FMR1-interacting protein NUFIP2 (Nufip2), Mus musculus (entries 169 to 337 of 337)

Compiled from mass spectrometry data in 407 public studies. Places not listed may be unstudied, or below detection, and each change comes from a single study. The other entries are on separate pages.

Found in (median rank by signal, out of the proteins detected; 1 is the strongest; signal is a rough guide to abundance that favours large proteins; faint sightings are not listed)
• activated CD4+ T cells; rank 2800 of 4400 (1 study)
• lung; rank 3400 of 6300 (7 studies, 1500 to 5000)
• ovary; rank 3600 of 6900 (2 studies, 3100 to 4100)
• midbrain; rank 3100 of 5100 (1 study)
• colon; rank 4100 of 8800 (3 studies, 4000 to 5700)
• bone marrow monocytes; rank 2800 of 4100 (1 study)
• heart left ventricle; rank 3200 of 5000 (3 studies, 2300 to 3400)
• dentate gyrus; rank 3100 of 4700 (1 study)
• T-cell blasts; rank 2900 of 4100 (1 study)
• cardiac outflow tract; rank 3500 of 6200 (1 study)
• thalamus; rank 4200 of 8800 (1 study)
• blood myeloid cells; rank 3500 of 6000 (1 study)
• microglia; rank 3700 of 6700 (4 studies, 2600 to 5000)
• γδT17 cells; rank 3600 of 6100 (1 study)
• soleus muscle; rank 3200 of 4800 (1 study)
• femur; rank 3600 of 6200 (1 study)
• primary neurons; rank 4400 of 9200 (1 study)
• embryonic cerebral cortex; rank 3700 of 6200 (2 studies, 2800 to 4500)
• gonadal white adipocytes; rank 4100 of 7600 (1 study)
• kidney; rank 3800 of 6400 (8 studies, middle half 2700 to 4200)
• thymus; rank 4200 of 7900 (2 studies, 3500 to 4900)
• activated splenocytes; rank 3400 of 5000 (1 study)
• brain endothelial cells; rank 3500 of 5200 (2 studies, 2000 to 4900)
• spinal cord stem cell cultures; rank 3400 of 4900 (1 study)
• hippocampal neurons; rank 4200 of 7300 (2 studies, 4000 to 4300)
• kidney tubules; rank 4000 of 6600 (1 study)
• large intestine; rank 4300 of 7300 (1 study)
• brown adipose tissue; rank 4500 of 7900 (1 study)
• subcutaneous adipose tissue; rank 4900 of 8700 (1 study)
• pelvis; rank 4200 of 6100 (1 study)
• visceral adipose tissue; rank 5000 of 8700 (1 study)
• stomach; rank 4800 of 7700 (3 studies, 4300 to 5000)
• gonadal adipose tissue; rank 4400 of 6400 (1 study)
• kidney glomerulus; rank 5300 of 8800 (1 study)
• intestinal epithelial cells; rank 4800 of 7300 (1 study)
• spinal cord macrophages; rank 5500 of 8400 (1 study)

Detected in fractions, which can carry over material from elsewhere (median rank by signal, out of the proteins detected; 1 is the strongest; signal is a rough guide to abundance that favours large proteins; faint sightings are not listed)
• embryonic stem cells, nucleus; rank 610 of 6700 (1 study)
• mesothelial cells, cytosol; rank 500 of 4200 (1 study)
• embryonic stem cells, mitotic chromosomes; rank 480 of 3100 (1 study)
• stem cells, chromatin; rank 610 of 4300 (1 study)
• iKras PDAC cells, RNA-bound proteins (OOPS interface); rank 460 of 2200 (1 study)
• small intestinal epithelial cells, membranes; rank 840 of 6400 (1 study)
• embryonic fibroblasts, chromatin gradient fraction 4; rank 520 of 1900 (1 study)
• small intestinal epithelial cells, cytosol; rank 870 of 4900 (1 study)
• pluripotent stem cells, chromatin; rank 1000 of 5600 (1 study)
• mesothelial cells, membranes; rank 1100 of 6000 (1 study)
• embryonic stem cells, cytosol; rank 820 of 3300 (1 study)
• embryonic stem cells, chromatin; rank 770 of 2900 (1 study)
• J774 macrophages, light membranes; rank 860 of 3100 (1 study)
• liver, post-nuclear supernatant; rank 1100 of 3800 (1 study)
• bone marrow, cytoplasm; rank 2100 of 8000 (1 study)

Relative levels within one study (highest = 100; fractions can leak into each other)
• blastocyst 100, morula 69, 8-cell embryo 51, 4-cell embryo 48, down to MII oocytes 30
• small intestine 100, liver 74, kidney 59, skeletal muscle 58, down to lung 33
• paw skin 100, dorsal root ganglion 26, dorsal spinal cord 9, sciatic nerve 6
• fractions of neural stem cells: cytosol 100, whole 60, nucleus 21

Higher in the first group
• primary B cells from mouse lymph nodes, activated in culture; LPS + IL-4 stimulation vs naive: 6.4-fold (n=3)
• primary B cells from mouse lymph nodes; activated vs naive: 4.8-fold (n=3)
• CD19+ B cells sorted from lymph nodes of adult C57BL/6 mice; LPS and IL-4 (24 h) vs naive: 3.3-fold (n=3)
• B cells purified from lymph nodes of adult C57BL/6 mice; anti-CD40 (40 h) vs naive: 2-fold (n=3)
• B cells purified from lymph nodes of adult C57BL/6 mice; anti-CD40 + IL-4 (40 h) vs naive: 3.7-fold (n=3)
• B cells purified from lymph nodes of adult C57BL/6 mice; anti-IgM (40 h) vs naive: 4.6-fold (n=3)
• B cells purified from lymph nodes of adult C57BL/6 mice; anti-IgM + anti-CD40 (40 h) vs naive: 5.5-fold (n=3); this study has 2 more such comparisons
• blastocysts from C57BL/6J female x PWK/PhJ male mice, cultured in vitro from 8-cell embryos vs full-grown oocytes of C57BL/6J female mice; blastocyst vs full-grown oocyte: 42-fold (n=2)
• primary CD4+ T cells from mice transduced with an empty vector; CD3/CD28 activation for 24 h vs non-stimulated, empty vector: 1.8-fold (n=4)
• primary CD4+ T cells from mice transduced with an empty vector; CD3/CD28 activation for 48 h vs non-stimulated, empty vector: 1.8-fold (n=4)
• CD8+ T cells from wild-type mice; CD3/CD28 stimulation for 48 h vs not stimulated, Foxk1 knockout: 3.8-fold (n=4)
• EpCAM+ colonic epithelial cells sorted from distal colon of C57BL/6 mice; wild-type C. rodentium-attached cells (6 dpi) vs uninfected: 1.5-fold (n=3)
• EpCAM+ colonic epithelial cells sorted from distal colon of C57BL/6 mice; CRM12 C. rodentium-attached cells (6 dpi) vs uninfected: 1.3-fold (n=3)
• mouse E14Tg2a embryonic stem cells; CHIR99021 only (PD0325901 withdrawn) for 1 day vs 2iL: 1.5-fold (n=3)
• immortalized adult-derived mouse microglial (IMG) cells; LPS (24 h) vs untreated, in wild type cells: 1.6-fold (n=3)
• immortalized adult-derived mouse microglial (IMG) cells; LPS (24 h) vs untreated, in Kdm5b knockout cells: 1.5-fold (n=3)
• immortalized bone-marrow-derived macrophages from mice; Pam3CSK4 priming then transfected Kdo2-lipid A vs untreated: 1.5-fold (n=3)
• immortalized mouse macrophages (wild type); LPS (6 h) vs untreated: 2.2-fold (n=3)
• immortalized mouse macrophages (wild type); LPS (24 h) vs untreated: 2-fold (n=3)
• immortalized mouse macrophages with CRISPR MARCKS knockout; LPS (6 h) vs untreated, in MARCKS knockout cells: 1.6-fold (n=3)
• immortalized mouse macrophages with CRISPR MARCKS knockout; LPS (24 h) vs untreated, in MARCKS knockout cells: 2.1-fold (n=3)
• intestinal epithelial cells isolated from the colon of mice; wild-type Citrobacter rodentium infection vs uninfected: 1.9-fold (n=2)
• liver of BALB/c nude mice; SEKI melanoma xenograft cachexia vs tumour-free controls, males: 1.6-fold (n=2)
• livers of adult female mice after 24 h fasting; hepatocyte Tsc1 knockout with RagA GTP vs wild type: 1.4-fold (n=4)
• liver of Ldlr-deficient mice; high-fat diet vs regular chow diet, 6 months: 3.1-fold (n=6)
• cytoplasmic fraction of livers from 3-month-old C57BL/6 mice; hepatocyte-specific Atg7 knockout vs control: 2.2-fold
• cultured primary mouse mast cells; IL-4 and IL-33 vs untreated: 1.6-fold (n=4)
• mouse MBEC4 brain microvascular endothelial cells; low arginine vs normal arginine medium, both with DMSO: 1.5-fold (n=3)
• oocyte-like cells (mini-oocytes) induced in culture from mouse embryonic stem cells vs fully grown oocytes collected from ovaries of mice; 4F mini-oocytes (day 21) vs in vivo fully grown oocytes: 18-fold (n=3)
• oocyte-like cells (mini-oocytes) induced in culture from mouse embryonic stem cells vs fully grown oocytes collected from ovaries of mice; 8F mini-oocytes (day 21) vs in vivo fully grown oocytes: 17-fold (n=3)
• naive CD4+ T cells purified from spleens of mice; 24 h activation with anti-CD3/CD28 vs resting, young mice: quantified only in young activated (n=3)
• oocytes isolated from mouse ovaries; postnatal day 5 vs day 2: 1.5-fold (n=6)
• preosteoclasts derived from mouse bone marrow cells cultured with M-CSF; RANKL vs no RANKL, both with M-CSF and arginine: 2-fold (n=4)
• primary myoblasts isolated from mouse gastrocnemius muscle and expanded in culture; ERK inhibitor (24 h) vs DMSO: 1.6-fold (n=3)
• sorted blood reticulocytes of mice; Maea conditional knockout vs wild type: 2.7-fold (n=3)
• sorted blood reticulocytes of mice; Ypel5 conditional knockout vs wild type: 3.1-fold (n=3)
• sorted blood reticulocytes of mice; Ube2h conditional knockout (Vav1-Cre) vs wild type: 4-fold (n=3)
• sorted blood reticulocytes of mice; Maea conditional knockout (Vav1-Cre) vs wild type: 5-fold (n=2)
• subcutaneous white adipose tissue of adult male C57BL/6 mice; high-fat diet vs control diet: 2.2-fold (n=6)
• subcutaneous white adipose tissue of adult male C57BL/6 mice; high-fat diet in low responders vs control diet: 2.9-fold (n=5)
• subcutaneous white adipose tissue of male C57BL/6J mice; cold (5 °C) vs thermoneutral (30 °C), 3 weeks: 1.6-fold (n=5)

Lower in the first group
• primary B cells from mouse lymph nodes, activated in culture; rapamycin vs no rapamycin, both with anti-IgM + anti-CD40 + IL-4: 2.7-fold (n=3)
• primary B cells from mouse lymph nodes; MYCi361 vs untreated, both activated: 2-fold (n=3)
• mouse Ba/F3 cells expressing FLT3-ITD with the insertion in the juxtamembrane domain; quizartinib (24 h) vs untreated: 2.7-fold (n=4)
• single pre-implantation mouse embryos; mTOR inhibitor (2 days) vs normal E4.5: 1.6-fold (n=5)
• primary cortical neurons cultured from E16.5 C57BL/6 mouse embryos; NMDA-induced chemical LTD vs untreated: 1.9-fold (n=4)
• mouse embryonic fibroblasts and early iPSC colonies during reprogramming with Yamanaka factors; CYLD-deficient vs wild-type, day 3 of reprogramming: 1.5-fold (n=3)
• mouse embryonic fibroblasts and early iPSC colonies during reprogramming with Yamanaka factors; CYLD-deficient vs wild-type, day 4 of reprogramming: 1.6-fold (n=3)
• immortalized mouse embryonic fibroblasts; Lonp1 siRNA knockdown (48 h) vs non-targeting siRNA: 1.6-fold (n=3)
• immortalized mouse embryonic fibroblasts; Clpp knockout plus Lonp1 knockdown vs control: 1.8-fold (n=3)
• mouse embryonic stem cell-derived gastruloids; 120 h vs 0 h: 1.8-fold (n=3)
• whole lenses of postnatal day 1 C57BL/6J mice vs whole lenses of embryonic day 15.5 C57BL/6J mice; postnatal day 1 vs embryonic day 15.5, wild type: 1.5-fold (n=3)
• primary hepatocytes isolated from liver of adult male C57BL/6NTac mice and 2D-cultured vs liver of adult male C57BL/6NTac mice; 24 h 2D culture of primary hepatocytes vs whole liver: 2.2-fold (n=8)
• spleen of C57BL/6J mice; 4 weeks vs 1 week of age: 1.8-fold (n=10)

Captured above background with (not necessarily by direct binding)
• alpha-TC1.6 mouse pancreatic alpha cells; SMNDC1 pull-down vs control pull-down: quantified only in SMNDC1 IP (n=2)
• streptavidin pull-downs of biotinylated proteins from cortex of adult mice with astrocyte-specific AAV expression; astrocyte TurboID pull-down vs tdTomato control pull-down, both PBS-injected: 4.7-fold (n=3)
• beta-TC3 mouse pancreatic beta cells; SMNDC1 pull-down vs control pull-down: quantified only in SMNDC1 IP (n=2)
• biotin-poly-dG (15-mer) pull-downs from brain lysate of 16-week-old C57BL/6J mice vs biotin-poly-dA (15-mer) pull-downs from brain lysate of 16-week-old C57BL/6J mice; poly-dG pull-down vs poly-dA pull-down: 13-fold (n=2)
• streptavidin pull-downs from L3-L5 dorsal root ganglia of adult mice fed biotin water; Advillin-Cre TurboID vs Cre-negative control, both given biotin water: 5.2-fold (n=8)
• streptavidin pull-downs of BirA*-fusion proximity labeling in mouse embryonic fibroblasts (MEFs); BirA*-Roquin-1 pull-down vs BirA* alone: 14-fold (n=4)
• streptavidin pull-downs from mouse embryonic stem cells stably expressing BirA* fusion proteins; BirA*-LSD1 pull-down vs BirA*-NLS, retinoic acid for 66 h: 2-fold (n=4)
• anti-FLAG pull-downs from Eif4a2-knockout mouse embryonic stem cells; FLAG-Eif4a2 isoform 1 pull-down vs empty FLAG vector: 92-fold (n=3)
• anti-ARID1A pull-downs from mouse embryonic stem cells vs anti-rabbit IgG pull-downs from mouse embryonic stem cells; anti-ARID1A pull-down vs rabbit IgG control: 8.3-fold (n=3)
• TRAP eluates from hearts of RiboTag mice; HA ribosome pull-down vs control without HA, after transverse aortic constriction: 2.2-fold (n=4)
• streptavidin pull-downs of biotinylated proteins from mouse im-PSC-C2 pancreatic fibroblasts; BirA*-TRIP6 proximity labelling vs BirA* alone: 3.1-fold (n=3)
• oligo-dT pull-downs of mRNA-bound proteins from mouse mIMCD-3 cells; UV-crosslinked vs non-crosslinked oligo-dT pull-down, hypoxia: quantified only in hypoxia crosslinked (n=3)
• co-immunoprecipitations from mouse N2A cells expressing HA-tagged human SFPQ variants or empty vector; wild-type SFPQ pull-down vs empty vector: 2.6-fold (n=4)
• co-immunoprecipitations from mouse N2A cells expressing HA-tagged human SFPQ variants or empty vector; altSFPQ pull-down vs empty vector: 3.1-fold (n=4)
• co-immunoprecipitations from mouse N2A cells expressing HA-tagged human SFPQ variants or empty vector; NLS-truncated SFPQ pull-down vs empty vector: 2.9-fold (n=4)
• co-immunoprecipitations from mouse N2A cells expressing HA-tagged human SFPQ variants or empty vector; wild-type SFPQ pull-down vs empty vector, both under oxidative stress: 2.1-fold (n=4); this study has 2 more such comparisons
• nucleic acid affinity pull-downs from lysates of mouse RAW 264.7 macrophages; poly(A:U) vs poly(U): 3.2-fold (n=4)
• nucleic acid affinity pull-downs from lysates of mouse RAW 264.7 macrophages; double-stranded ISD vs single-stranded ISD DNA: 3.2-fold (n=4)
• nucleic acid affinity pull-downs from lysates of mouse RAW 264.7 macrophages; RNA:ISD hybrid vs single-stranded ISD DNA: 2.9-fold (n=4)

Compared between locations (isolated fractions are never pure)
• Mus musculus; distal vs proximal colon epithelium: 1.8-fold lower (n=4)
• Mus musculus; dorsal spinal cord vs dorsal root ganglia: 2.9-fold lower (n=6)
• FACS-sorted cells from mouse embryonic stem cell-derived gastruloids; BFP-positive vs reporter-negative cells: 1.7-fold higher (n=3)
• Mus musculus; liver vs brain: 1.7-fold higher (n=2)
• Mus musculus; liver vs brain: 1.4-fold higher (n=2)
• Mus musculus nuclear extract; lung vs liver, ZT7: 2-fold lower (n=3)
• mouse neural stem cells; nucleus vs whole cell input: 2.9-fold lower (n=4)
• mouse neural stem cells; nucleus vs cytosol: 4.8-fold lower (n=4)

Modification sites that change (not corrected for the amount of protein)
• S113 phosphorylation (Q5F2E7): mouse 3T3-L1 adipocytes differentiated in culture; chronic insulin vs untreated, both insulin-stimulated: 2.3-fold higher (n=4)
• S113 phosphorylation (Q5F2E7): mouse 3T3-L1 adipocytes differentiated in culture; TNF vs untreated, both insulin-stimulated: 1.9-fold higher (n=4)
• S113 phosphorylation (Q5F2E7): mouse Ba/F3 pro-B cells expressing JAK2 V617F; Ybx1 shRNA knockdown vs non-targeting shRNA: 1.6-fold lower (n=4)
• S113 phosphorylation (Q5F2E7): Erk1-knockout, Erk2-null mouse embryonic stem cells expressing analogue-sensitive Erk2 Q103A and inducible cRAF-ErT2; 4OHT induction of cRAF-ErT2 (2 h) vs non-induced, both with DMSO: 1.5-fold lower (n=3)
• S113 phosphorylation (Q5F2E7): quiescent primary lung fibroblasts from mice, grown to confluence in culture; 32 °C vs 37 °C, both in 350 mOsm/l medium: 1.7-fold higher (n=2)
• S213 phosphorylation (Q5F2E7): mouse 3T3-L1 adipocytes differentiated in culture; chronic insulin vs untreated, both insulin-stimulated: 2.7-fold higher (n=4)
• S213 phosphorylation (Q5F2E7): mouse Ba/F3 pro-B cells expressing JAK2; EPO vs untreated, wild-type JAK2: 2.1-fold lower (n=4)
• S213 phosphorylation (Q5F2E7): Erk1-knockout, Erk2-null mouse embryonic stem cells expressing analogue-sensitive Erk2 Q103A and inducible cRAF-ErT2; 4OHT induction of cRAF-ErT2 (2 h) vs non-induced, both with DMSO: 2.2-fold lower (n=3)
• S213 phosphorylation (Q5F2E7): quiescent primary lung fibroblasts from mice, grown to confluence in culture; 32 °C vs 37 °C, both in 350 mOsm/l medium: 1.5-fold higher (n=2)
• S215 phosphorylation (Q5F2E7): mouse 3T3-L1 adipocytes differentiated in culture; chronic insulin vs untreated, both insulin-stimulated: 2.4-fold higher (n=4)
• S215 phosphorylation (Q5F2E7): Erk1-knockout, Erk2-null mouse embryonic stem cells expressing analogue-sensitive Erk2 Q103A and inducible cRAF-ErT2; 4OHT induction of cRAF-ErT2 (2 h) vs non-induced, both with DMSO: 1.4-fold lower (n=3)
• S215 phosphorylation (Q5F2E7): quiescent primary lung fibroblasts from mice, grown to confluence in culture; 32 °C vs 37 °C, both in 350 mOsm/l medium: 1.5-fold higher (n=2)
• S303 phosphorylation (Q5F2E7): quiescent primary lung fibroblasts from mice, grown to confluence in culture; 450 mOsm/l medium vs 350 mOsm/l control, both at 37 °C: 1.6-fold higher (n=2)
• S570 phosphorylation (Q5F2E7): mouse 3T3-L1 adipocytes differentiated in culture; chronic insulin vs untreated, both insulin-stimulated: 1.7-fold higher (n=4)
• S626 phosphorylation (Q5F2E7): 3T3-L1 adipocytes differentiated in culture from fibroblasts; insulin stimulation vs no insulin, both untreated: 2.6-fold higher (n=4)
• S626 phosphorylation (Q5F2E7): mouse 3T3-L1 adipocytes differentiated in culture; insulin (100 nM, 10 min) vs no insulin, in control cells: 1.9-fold higher (n=6)
• S626 phosphorylation (Q5F2E7): mouse embryonic stem cells (E14TG2a) differentiated towards epiblast-like cells; 1 h of epiblast-like cell induction vs untreated: 2.3-fold higher (n=4)
• S626 phosphorylation (Q5F2E7): cultured hippocampal neurons from mouse embryos (DIV21); high KCl (56 mM, 5 min) vs low KCl (5.6 mM, 5 min): 1.5-fold lower (n=4)
• S626 phosphorylation (Q5F2E7): hippocampus of adult male C57BL/6N mice; pilocarpine-induced status epilepticus vs mock treatment, both 4 h after, diazepam given to both: 1.3-fold higher (n=4)
• S626 phosphorylation (Q5F2E7): hippocampus of adult male C57BL/6N mice; pilocarpine-induced status epilepticus vs mock treatment, both 24 h after, diazepam given to both: 1.7-fold higher (n=4)
• S626 phosphorylation (Q5F2E7): mouse NIH3T3 cell clones stably expressing human Erk1; BVD-523 vs no inhibitor, wild-type Erk1, day 3: 2.6-fold lower (n=3)
• S626 phosphorylation (Q5F2E7): mouse NIH3T3 cell clones stably expressing human Erk1; BVD-523 vs no inhibitor, Erk1 R84S, day 3: 1.9-fold lower (n=3)
• S649 phosphorylation (Q5F2E7): mouse 3T3-L1 adipocytes differentiated in culture; chronic insulin vs untreated, both insulin-stimulated: 1.9-fold higher (n=4)
• S649 phosphorylation (Q5F2E7): mouse 3T3-L1 adipocytes differentiated in culture; dexamethasone vs untreated, both unstimulated: 1.9-fold higher (n=4)
• T221 phosphorylation (Q5F2E7): mouse 3T3-L1 adipocytes differentiated in culture; insulin (100 nM, 10 min) vs no insulin, in control cells: 3-fold lower (n=6)
• T221 phosphorylation (Q5F2E7): mouse 3T3-L1 adipocytes differentiated in culture; chronic insulin vs untreated, both insulin-stimulated: 6.2-fold higher (n=4)
• T221 phosphorylation (Q5F2E7): mouse 3T3-L1 adipocytes differentiated in culture; TNF vs untreated, both insulin-stimulated: 3.6-fold higher (n=4)
• T221 phosphorylation (Q5F2E7): ULK1/ULK2 double knockout mouse embryonic fibroblasts; HBSS starvation (1 h) vs fed DMEM, in ULK1-re-expressing cells: 1.5-fold lower (n=5)
• T221 phosphorylation (Q5F2E7): Erk1-knockout, Erk2-null mouse embryonic stem cells expressing analogue-sensitive Erk2 Q103A and inducible cRAF-ErT2; 4OHT induction of cRAF-ErT2 (2 h) vs non-induced, both with DMSO: 1.7-fold lower (n=3)
• T628 phosphorylation (Q5F2E7): Erk1-knockout, Erk2-null mouse embryonic stem cells expressing analogue-sensitive Erk2 Q103A and inducible cRAF-ErT2; 4OHT induction of cRAF-ErT2 (2 h) vs non-induced, both with DMSO: 5.2-fold higher (n=3)
• T628 phosphorylation (Q5F2E7): Erk1-knockout, Erk2-null mouse embryonic stem cells expressing analogue-sensitive Erk2 Q103A and inducible cRAF-ErT2; 1-NM-PP1 vs DMSO pretreatment, both with 4OHT induction: 2.9-fold lower (n=3)
• Y219 phosphorylation (Q5F2E7): mouse 3T3-L1 adipocytes differentiated in culture; insulin (100 nM, 10 min) vs no insulin, in control cells: 3.3-fold lower (n=6)
• Y219 phosphorylation (Q5F2E7): Erk1-knockout, Erk2-null mouse embryonic stem cells expressing analogue-sensitive Erk2 Q103A and inducible cRAF-ErT2; 4OHT induction of cRAF-ErT2 (2 h) vs non-induced, both with DMSO: 1.4-fold lower (n=3)